**Protein abundance in human HEK293 cells from a CNOT1 knockdown pulsed-SILAC experiment [1-235 of 4003]**

Human embryonic kidney HEK293 cells were treated with either a control siRNA or an siRNA against CNOT1 and briefly switched to medium containing heavy-isotope arginine and lysine, so that newly made proteins could be told apart from pre-existing ones. CNOT1 is the central scaffold of the Ccr4-Not complex, which removes poly(A) tails and represses translation of mRNAs targeted by microRNAs. Here the control and knockdown lysates are combined to give an overall picture of what the cells contain, counting both old and newly made protein.

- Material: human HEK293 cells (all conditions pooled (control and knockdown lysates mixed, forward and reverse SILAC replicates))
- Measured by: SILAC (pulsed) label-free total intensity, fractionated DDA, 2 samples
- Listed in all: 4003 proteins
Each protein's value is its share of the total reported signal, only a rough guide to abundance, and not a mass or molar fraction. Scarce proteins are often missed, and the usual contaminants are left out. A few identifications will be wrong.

gene,amount (%)
ENO1,1.9
HSPA1B/HSPA1A,1.9
FLNA,1.7
HSPD1,1.3
NCL,0.95
EEF2,0.94
TPI1,0.86
RPL8,0.69
HSPA9,0.67
ALDOA,0.66
CCT8,0.65
PRDX1,0.59
GAPDH,0.58
RPL7A,0.56
RPL4,0.54
HSPA5,0.52
RPLP2,0.51
LDHB,0.51
RPL35A,0.51
SOD1,0.5
RPL19,0.48
UBA1,0.47
AHNAK,0.45
HSPE1,0.44
HMGB1/HMGB1P1,0.43
RPL14,0.43
PA2G4,0.42
PGK1,0.42
LDHA,0.42
CCT3,0.42
HSPA8,0.41
MDH2,0.4
RPS19,0.39
RPL5,0.37
CCT4,0.36
TXN,0.36
STIP1,0.36
CCT2,0.36
PFN1,0.36
PKM,0.35
TKT,0.35
PAICS,0.34
HSP90AB1,0.33
EPRS1,0.33
RPL6,0.33
PARP1,0.33
RPL13,0.32
PGAM1,0.31
PHGDH,0.31
NASP,0.31
TCP1,0.31
HSP90AA1,0.31
UCHL1,0.3
RPL21,0.3
SRRM2,0.3
HSPA4,0.3
TRIM28,0.29
PABPC1/PABPC3,0.29
EEF1G,0.29
CALM3/CALM2/CALM1,0.28
RPL27,0.28
FLNB,0.28
KHSRP,0.27
RPS4X,0.27
HNRNPA1/HNRNPA1L3/HNRNPA1L2,0.27
SSB,0.27
RPS25,0.27
YWHAE,0.26
HSPH1,0.26
RPL12,0.26
YARS1,0.26
FKBP4,0.26
VDAC1,0.26
CFL1,0.26
RPL18,0.25
PPA1,0.25
CCT7,0.25
GPI,0.24
CCT5,0.24
PDIA3,0.24
YWHAZ,0.24
EEF1A1/EEF1A1P5,0.24
PPIA,0.23
HNRNPA2B1,0.23
FUBP1,0.23
RPS20,0.23
HNRNPK,0.23
RPL28,0.23
RPL29,0.22
PARK7,0.22
MIF,0.22
HSP90B1,0.21
FABP5,0.21
RPS11,0.21
RPS3A,0.2
RPL30,0.2
PRRC2C,0.2
SUB1,0.2
RPS2,0.2
TAGLN2,0.2
RPL23A,0.2
FASN,0.2
HMGB2,0.19
RPL31,0.19
YWHAQ,0.18
NPM1,0.18
SRSF3,0.18
NOLC1,0.18
CCT6A,0.18
EIF4H,0.18
RAN,0.18
RPL34,0.17
RPS21,0.17
P4HB,0.17
MAP4,0.17
CS,0.17
GMPS,0.17
RCC2,0.17
CA2,0.17
RPS3,0.17
PEBP1,0.17
CACYBP,0.17
GRPEL1,0.17
MYH9,0.16
VCP,0.16
RPS12,0.16
TALDO1,0.16
RANBP1,0.16
EIF2S3/EIF2S3B,0.16
RPS8,0.16
YWHAB,0.15
YWHAH,0.15
RPLP1,0.15
CTTN,0.15
RPL17,0.15
EIF3A,0.15
RPL35,0.15
ATP5F1A,0.15
MDH1,0.15
RPSA,0.15
RPL24,0.15
CKB,0.15
EZR,0.15
ALYREF,0.14
HNRNPC,0.14
RPS28,0.14
AK2,0.14
HNRNPDL,0.14
RPS14,0.14
AHCY,0.14
EIF3G,0.14
RPL15,0.14
PPM1G,0.13
AKAP12,0.13
PFAS,0.13
PSMA7,0.13
SF3A1,0.13
KPNB1,0.13
CLIC1,0.13
XRCC6,0.13
RPL7,0.13
SNRPA1,0.13
PLS3,0.13
RPS6,0.13
RPL10A,0.13
RPS16,0.13
DDX5,0.13
CAP1,0.13
RUVBL1,0.13
HNRNPAB,0.13
ARHGDIA,0.12
PGD,0.12
ACLY,0.12
MAPRE1,0.12
PDCD6IP,0.12
SPTBN1,0.12
SFPQ,0.12
NUDC,0.12
CSTB,0.12
CDC37,0.12
PDIA6,0.12
VDAC2,0.12
TLN1,0.12
RAB7A,0.12
GOT2,0.12
UBE2M,0.12
KARS1,0.12
RPLP0/RPLP0P6,0.12
RPL11,0.12
NEFM,0.11
RPS5,0.11
PSMA1,0.11
ANXA5,0.11
RPS13,0.11
RUVBL2,0.11
EIF5B,0.11
PCBP1,0.11
HNRNPM,0.11
RPS23,0.11
ANP32A,0.11
ATIC,0.11
RBMX/RBMXL1,0.11
ST13/ST13P4,0.11
EEA1,0.1
KTN1,0.1
MTHFD1,0.1
RPS29,0.1
YWHAG,0.1
RPL39/RPL39P5,0.1
MTPN,0.1
BCLAF1,0.1
CHORDC1,0.1
PPP2R1A,0.1
PHB2,0.1
RPL3,0.099
METAP2,0.098
XRCC5,0.098
LRRC59,0.098
DNAJC8,0.097
DLD,0.097
STMN1,0.097
SARNP,0.096
EEF1B2,0.096
SLC3A2,0.096
GSTP1,0.096
EIF3C/EIF3CL,0.096
PPIB,0.095
CALR,0.095
ACIN1,0.095
DCTN2,0.095
PSMA2,0.095
YBX1,0.094
JPT1,0.094
PABPC4,0.093
KIF5B,0.092

Values are each protein's percentage share of the total measured intensity, not absolute amounts. Glycolytic enzymes (ENO1, TPI1, ALDOA, GAPDH, PGK1, PKM), ribosomal proteins and chaperones, including several subunits of the CCT chaperonin and the mitochondrial HSPD1–HSPE1 pair, make up most of the top of the list, as expected for fast-growing cultured cells. Because the material mixes control and CNOT1-depleted cells, it is not a pure baseline of untreated HEK293.